## Psrc1 (Proline/serine-rich coiled-coil protein 1) in Mus musculus

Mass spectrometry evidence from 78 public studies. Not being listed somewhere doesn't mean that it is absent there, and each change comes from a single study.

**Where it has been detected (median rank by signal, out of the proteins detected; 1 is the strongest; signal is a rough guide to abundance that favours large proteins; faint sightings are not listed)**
* CGR8 cells; rank 660 of 6000 (1 study)
* podocytes; rank 840 of 7400 (1 study)
* pluripotent stem cells; rank 1400 of 7000 (1 study)
* neural stem cells; rank 1800 of 6200 (2 studies, 1300 to 2400)
* hepatoma cells; rank 2200 of 8600 (1 study)
* MII oocytes; rank 1800 of 5200 (2 studies, 1400 to 2100)
* gastruloids; rank 1900 of 5000 (1 study)
* embryonic stem cells; rank 2100 of 5000 (21 studies, middle half 2000 to 2400)
* spinal cord stem cell cultures; rank 2900 of 7700 (1 study)
* Th17 cells; rank 2600 of 6000 (1 study)
* late 1-cell embryo; rank 2700 of 5200 (2 studies, 2600 to 2800)
* embryo; rank 2800 of 5400 (2 studies, 2600 to 3000)
* head; rank 2900 of 5800 (1 study)
* BV-2 cells; rank 3900 of 8100 (1 study)
* retinal progenitor cells; rank 3000 of 4700 (1 study)
* full-grown oocytes; rank 2900 of 4200 (1 study)
* T-cell blasts; rank 2900 of 4100 (1 study)
* CD8+ T cells; rank 3700 of 6900 (5 studies, 1700 to 5300)
* NIH-3T3 cells; rank 3500 of 5700 (1 study)
* Hepa 1-6 cells; rank 3600 of 6100 (2 studies, 2000 to 5300)
* neuroblastoma tumor; rank 4400 of 8200 (2 studies, 3900 to 4800)
* mini-oocytes; rank 3800 of 6000 (1 study)
* lung adenocarcinoma cells; rank 3900 of 5500 (1 study)
* T cells; rank 4500 of 7400 (1 study)
* posterior presomitic mesoderm; rank 4700 of 7400 (1 study)
* embryonic fibroblasts; rank 4500 of 6900 (7 studies, 2100 to 6000)
* anterior presomitic mesoderm; rank 4700 of 7500 (1 study)
* IMG microglial cells; rank 5000 of 8100 (1 study)
* muscle stem cells; rank 4700 of 6900 (1 study)
* lymph node T cells; rank 4800 of 7000 (1 study)
* somites; rank 5100 of 7500 (1 study)
* B16-F10 cells; rank 5100 of 7400 (1 study)
* blood progenitor cells; rank 5700 of 8300 (1 study)

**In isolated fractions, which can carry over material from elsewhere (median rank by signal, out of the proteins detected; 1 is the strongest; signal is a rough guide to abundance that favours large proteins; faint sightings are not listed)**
* pluripotent stem cells, chromatin; rank 600 of 5600 (1 study)
* embryonic stem cells, nuclear extract; rank 820 of 3800 (1 study)
* embryonic stem cells, nucleus; rank 1200 of 6700 (1 study)
* embryonic stem cells, mitotic chromosomes; rank 910 of 3100 (1 study)

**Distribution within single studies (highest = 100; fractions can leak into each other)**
* blastocyst 100, MII oocytes 69, late 1-cell embryo 44, morula 29, down to 4-cell embryo 7

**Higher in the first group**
* splenic B cells from Cd23-cre mice activated for 24 h on CD40L-expressing feeder cells with IL-4; Eif4a1 knockout vs wild type: 2.8x (n=3)
* B cells purified from lymph nodes of adult C57BL/6 mice; anti-CD40 + IL-4 (40 h) vs naive: quantified only in CD40 + IL-4 (n=3)
* CD8+ T cells from wild-type mice; CD3/CD28 stimulation for 48 h vs not stimulated, Foxk1 knockout: quantified only in KO 48 h (n=4)
* in vitro activated cytotoxic T lymphocytes from mouse, maintained in IL-2; Usp30 knockout vs wild type, IL-2 maintained: 2.3x (n=4)
* in vitro activated cytotoxic T lymphocytes from mouse, maintained in IL-2; Usp30 knockout vs wild type, both restimulated with anti-CD3 for 4.5 h: 3.3x (n=4)
* in vitro activated cytotoxic T lymphocytes from mouse, maintained in IL-2; Usp30 knockout vs wild type, both restimulated with anti-CD3 for 4.5 h plus cycloheximide: 2.6x (n=4)
* mouse embryonic stem cell-derived gastruloids; 72 h vs 0 h: 1.8x (n=3)
* mouse embryonic stem cell-derived gastruloids; 96 h vs 0 h: 2.1x (n=3)
* mouse embryonic stem cell-derived gastruloids; 120 h vs 0 h: 1.6x (n=3)
* mouse MBEC4 brain microvascular endothelial cells; low arginine vs normal arginine medium, both with GCN2iB: 1.7x (n=3)
* allograft tumors of mouse melanoma cells grown in C57BL/6 mice; Ndufs4 knockout vs non-targeting control: 1.7x (n=4)
* mouse MH22a hepatoma cells; tirapazamine-resistant subline (kept in 5 µM tirapazamine) vs parental line: 1.7x (n=3)
* mouse oocytes and preimplantation embryos; morula vs 8-cell embryo: 2.7x (n=3)
* oocytes isolated from mouse ovaries; postnatal day 15 vs day 10: 2.3x (n=6)
* pancreas of mice; cerulein-induced acute pancreatitis vs sham: quantified only in AP (n=6)
* RAW264.7-Dox-Cas9 mouse macrophage cells with Cas9 induced by doxycycline; Psmb7 knockout vs ROSA control knockout, both stimulated with LPS: 2.2x (n=3)

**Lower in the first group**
* cytoplasmic fraction of bone marrow cells from INR leukemic mice co-cultured with bone marrow endothelial cells; Compound 27 Elovl1 inhibitor (5 days) vs vehicle: 2.1x (n=3)
* cultured Kras-driven mouse cancer cells (PMXS vector control line); 24 h starvation vs untreated: 1.3x (n=3)
* mouse CD8 T cells activated and expanded in culture for 8 days; SGC-0946 vs DMSO: 1.6x (n=4)
* activated OT-1 CD8 T cells expanded in culture from mouse lymph nodes, fixed and sorted by cell cycle phase; late G1 (high phospho-Rb) vs G0/early G1 (low phospho-Rb): 1.6x (n=3)
* mouse E14 embryonic stem cells; mTOR inhibitor (48 h) vs untreated: 2.1x (n=3)
* mouse EPP2 pancreatic cancer cells with doxycycline-induced Cas9; Elp3 knockout vs control, both with 50 nM rapamycin: quantified only in control rapamycin (n=5)
* mouse EPP2 pancreatic cancer cells with doxycycline-induced Cas9; 50 nM rapamycin (40 h) vs DMSO in Elp3 knockout cells: quantified only in Elp3 KO DMSO (n=5)
* mouse oocytes and preimplantation embryos; late 1-cell embryo vs MII oocyte: 1.6x (n=3)
* mouse oocytes and preimplantation embryos; late 2-cell embryo vs late 1-cell embryo: 4.1x (n=3)
* quiescent primary lung fibroblasts from mice, grown to confluence in culture; 32 °C vs 37 °C, both in 350 mOsm/l medium: 1.3x (n=2)
* cultured primary mouse mast cells; IgE and IL-4 vs untreated: 1.7x (n=4)
* cultured primary mouse mast cells; IgE and IL-33 vs untreated: 2.4x (n=4)
* cultured primary mouse mast cells; IL-4 and IL-33 vs untreated: 2.5x (n=4)
* cultured primary mouse mast cells; IgE, IL-4 and IL-33 vs untreated: 3.8x (n=4)
* oocyte-like cells (mini-oocytes) induced in culture from mouse embryonic stem cells vs fully grown oocytes collected from ovaries of mice; 8F mini-oocytes (day 21) vs in vivo fully grown oocytes: 2.3x (n=3)
* RAW264.7-Dox-Cas9 mouse macrophage cells with Cas9 induced by doxycycline; LPS vs untreated, in ROSA control knockout cells: 4.3x (n=3)

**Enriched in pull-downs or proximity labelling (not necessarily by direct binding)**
* nuclear extracts of mouse embryonic stem cells incubated with beads; Klf2 pull-down vs control pull-down: 2.8x (n=2, technical repeats)
* anti-FLAG pull-downs from nuclear lysates of mouse E14 embryonic stem cells grown in serum-LIF for 48 h; Zbtb2-FLAG pull-down vs untagged wild-type control pull-down: 2x (n=3)

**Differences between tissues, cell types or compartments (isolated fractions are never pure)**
* FACS-sorted cells from mouse embryonic stem cell-derived gastruloids; RFP-positive vs reporter-negative cells: 1.6x lower (n=3)

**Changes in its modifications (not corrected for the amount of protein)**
* S185 and/or S189 phosphorylation (Q9D0P7): mouse Ba/F3 pro-B cells expressing JAK2; ruxolitinib and EPO vs EPO alone, wild-type JAK2: 2.5x higher (n=4)
* S211 phosphorylation (Q9D0P7): mouse embryonic stem cells grown in SILAC medium; etoposide (0.5 µM, 4 h) vs untreated: 1.8x lower (n=2)
* S22 phosphorylation (Q9D0P7): mouse embryonic stem cells (E14TG2a) differentiated towards epiblast-like cells; 24 h of epiblast-like cell induction vs untreated: 4.9x higher (n=4)
* S22 and/or S26 phosphorylation (Q9D0P7): mouse Ba/F3 pro-B cells expressing JAK2 V617F; Ybx1 shRNA knockdown vs non-targeting shRNA: 2.1x lower (n=4)
* S248 phosphorylation (Q9D0P7): mouse Ba/F3 pro-B cells expressing JAK2; EPO vs untreated, wild-type JAK2: 1.8x higher (n=4)
* S248 phosphorylation (Q9D0P7): mouse Ba/F3 pro-B cells expressing JAK2; ruxolitinib and EPO vs EPO alone, wild-type JAK2: 2.2x lower (n=4)
* S65 phosphorylation (Q9D0P7): mouse embryonic stem cells (E14TG2a) differentiated towards epiblast-like cells; 24 h of epiblast-like cell induction vs untreated: 4.6x higher (n=4)
* S65 and/or S70 phosphorylation (Q9D0P7): mouse Ba/F3 pro-B cells expressing JAK2 V617F; Ybx1 shRNA knockdown vs non-targeting shRNA: 2.1x higher (n=4)
* S70 phosphorylation (Q9D0P7): mouse embryonic stem cells (E14TG2a) differentiated towards epiblast-like cells; 24 h of epiblast-like cell induction vs untreated: 3.9x higher (n=4)